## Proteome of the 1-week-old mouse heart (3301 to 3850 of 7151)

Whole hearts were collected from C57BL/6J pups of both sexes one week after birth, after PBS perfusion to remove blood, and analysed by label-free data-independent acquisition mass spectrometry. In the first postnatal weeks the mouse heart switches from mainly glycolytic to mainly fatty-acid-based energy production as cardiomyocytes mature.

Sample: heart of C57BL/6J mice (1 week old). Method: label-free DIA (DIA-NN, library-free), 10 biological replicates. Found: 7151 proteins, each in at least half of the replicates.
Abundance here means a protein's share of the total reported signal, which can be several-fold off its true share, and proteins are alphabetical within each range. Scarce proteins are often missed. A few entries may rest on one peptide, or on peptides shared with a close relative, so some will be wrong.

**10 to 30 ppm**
Aamp
Abat
Abcf3
Abhd14b
Acad11
Acap2
Ace
Acot8
Acox3
Acp2
Acsl3
Ada
Adck1
Adpgk
Adprs
Afap1l1
Afg3l1
Ahctf1
Aifm2
Akap9
Akr1b8
Amdhd2
Amfr
Ampd2
Anapc13
Anapc4
Ankrd1
Anks1a
Anks4b
Ap3m1
Araf
Arap1
Arfgef2
Arglu1
Arhgap17
Arhgap25
Arhgap29
Arhgef6
Arl2
Armc8
Arrb1
Aspscr1
Ate1
Atp2b4
Atp6v0c
Bad
Birc6
Bnip2
Brcc3
Brd4
Bud31
C1ra
Card19
Carnmt1
Cars2
Cask
Casp7
Ccdc51
Ccdc6
Ccny
Cct6b
Cd109
Cd2bp2
Cd63
Cdc123
Cdc26
Cdc42bpa
Cdip1
Cdkn2aip
Cebpzos
Cers4
Cfap20
Cfb
Cfh
Cggbp1
Chmp2b
Cldn5
Clip2
Clu
Cmpk2
Cnot2
Cnot6l
Cnpy3
Cnpy4
Cnrip1
Cog7
Commd3
Commd6
Cox11
Cox15
Cox19
Cpsf2
Cracd
Creld2
Crot
Cryzl2
Csnk2a2
Cstf2t
Ctnnbip1
Ctps2
Ctsh
D8Ertd738e
Daam1
Dcun1d2
Dennd4c
Dhdh
Dhx29
Dhx30
Dip2b
Dis3
Dlgap4
Dnajb1
Dnajc1
Dnajc2
Dnajc9
Dock7
Dpep1
Dtd1
Dusp23
Dynlt3
Ears2
Ebp
Ecscr
Efl1
Efnb3
Eif1a
Eif2b2
Eif2b4
Eif4e2
Eif4ebp1
Eif4g3
Elmo1
Endod1
Enoph1
Entpd1
Epdr1
Epm2aip1
Epn1
Eps15
Ero1a
Espl1
Exoc4
Exoc8
Exosc6
Exosc7
Exosc9
Fam114a1
Fam120c
Fam174b
Fam50a
Fars2
Fbxo30
Fcgrt
Fcho2
Fermt3
Fkbp15
Fkbp5
Flad1
Fmnl3
Fn3k
Fndc1
Fndc3b
Foxred1
Frg1
G6pdx
Galnt1
Galnt17
Galt
Gamt
Gata4
Gatd1
Gba1
Gca
Gcc1
Gfpt1
Ggps1
Gmds
Gmppa
Gng10
Gnl1
Gnpat
Gnpda2
Gns
Golga3
Golga5
Golgb1
Golph3
Golt1b
Gorasp1
Gpc6
Gpcpd1
Gprin1
Gpsm1
Gpx8
Grb10
Gsk3a
Gstm7
Gtf2a1
Gtf2b
Gusb
Hacd2
Hacd3
Hbb-bh1
Hdhd5
Hint3
Hrg
Hs1bp3
Hscb
Hsd17b7
Hspa12a
Hypk
Ift172
Ift56
Igf2
Igf2bp1
Ighg3
Ighv1-81
Igkv5-39
Igkv6-15
Ikbip
Ikbkb
Ilkap
Ints3
Irf2bpl
Irf3
Irgq
Itga9
Itgb1bp2
Itih4
Itpr1
Itsn1
Itsn2
Iws1
Jmjd6
Kank3
Kctd12b
Kif13b
Kif1c
Krt76
Lemd2
Lgals3bp
Lims2
Lipe
Lmf1
Lnpk
Loxl1
Lpgat1
Lrba
Lrrc40
Lrrc57
Lsp1
Luzp1
Lyrm2
Lztfl1
Mad2l1
Man2b1
Manba
Map1a
Map1lc3a
Map4k5
Mark2
Mark3
Mark4
Mbd2
Mbd3
Mcfd2
Mcur1
Mettl9
Mfap1a/Mfap1b
Mfsd10
Mgat5
Mical3
Mmab
Mmp9
Mms19
Mpp1
Mrc1
Mrps25
Msh6
Mtor
Muc5b
Mvb12a
Mybphl
Naa30
Nat10
Ncapd2
Ncoa5
Ndufa4l2
Nectin2
Nedd4l
Nek9
Nfic
Nfkb1
Nfyb
Nisch
Nkx2-1
Nlrx1
Nme3
Nmi
Nop16
Npc1
Nqo1
Nr3c1
Nrbp1
Nsdhl
Nt5c1a
Nucb2
Nudt16l1
Nudt9
Numb
Nup107
Nup133
Nup188
Nup210
Nup35
Nup37
Nup62
Nxt1
Odr4
Ogfod3
Osbpl11
Otud4
Otud6b
Otulin
Paf1
Papss2
Parn
Parpbp
Pbk
Pbrm1
Pclo
Pcmtd1
Pde1b
Pde2a
Pde3a
Pde6d
Pdia5
Pdlim4
Pds5a
Pdxp
Pef1
Pelo
Pet100
Pex14
Pf4
Pggt1b
Phc2
Phldb1
Pigu
Pigx
Pin1rt1
Pip4k2c
Pip4p2
Pisd
Pklr
Pkn1
Pld3
Plekho2
Plin5
Plpp1
Plppr3
Pls1
Pnkp
Pnpla8
Pofut1
Poglut1
Polr2e
Polr2g
Polr2i
Polr3d
Pon2
Ppfia1
Ppfia3
Ppip5k2
Ppp1r14b
Ppp1r18
Ppp1r9b
Ppp3cb
Ppp4r1
Ppt1
Ppt2
Praf2
Prkca
Prnp
Prpf38b
Prpf4
Prrc2a
Prxl2a
Psme4
Ptcd2
Pter
Ptges3l
Ptpmt1
Ptpra
Ptrhd1
Pttg1ip
Pus7
Q9CRC3 UPF0235 protein C15orf40 homolog
Rab23
Rab3d
Rab3gap2
Rab4b
Rab9a
Rabac1
Rabgap1
Rabggtb
Rabl6
Rae1
Rasa1
Rbm15
Rbm22
Rbm26
Rbm4
Rbm42
Rbp4
Rbp7
Rbpms2
Rdh13
Rfc2
Rnf123
Rnf126
Rnmt
Rps27l
Rrm2
Rsl1d1
Sars2
Scamp1
Scrib
Sec16a
Sec63
Seh1l
Selenof
Selenon
Sema7a
Sephs2
Setd7
Sgpl1
Shq1
Sik3
Sipa1
Slc12a2
Slc27a4
Smap1
Smap2
Smarca2
Smdt1
Snap29
Snx17
Snx4
Sptbn2
Sptbn4
Sptlc2
Sra1
Srpk2
Ssr3
Stab1
Stard10
Stard7
Stk10
Stk11
Strip1
Strip2
Stx17
Stxbp3
Supt4h1a/Supt4h1b
Surf1
Swap70
Tamm41
Tanc2
Tapt1
Tars2
Tbc1d10b
Tbcc
Tbce
Tbl1x
Tcea3
Tcof1
Tecrl
Tex52
Tfip11
Thbd
Them4
Thoc1
Thoc2
Thoc3
Thtpa
Tlr7
Tmed5
Tmem106b
Tmem143
Tmem167a
Tmem214
Tmem223
Tmem256
Tmem68
Tmem9b
Tnc
Tnpo2
Tprkb
Trabd
Tram1
Trappc12
Trappc2l
Trappc4
Trappc6b
Triap1
Trip10
Trip11
Trmt10c
Trmt5
Tsc22d3
Tspan6
Tspan9
Tstd3
Ttc1
Ttc19
Tuba1c
Txnrd3
Uaca
Ube2g1
Ube2g2
Ubxn7
Ufsp2
Uqcc6
Usp24
Usp39
Utp25
Vamp5
Vamp7
Vcam1
Vkorc1l1
Vmp1
Vps13c
Vps16
Vti1a
Washc3
Wdfy4
Wdr18
Wdr26
Wwc2
Xkr5
Xpnpep3
Xpo5
Zfand6
Zkscan1
Znf326
Znf512
Znf865
Znrd2
Zpr1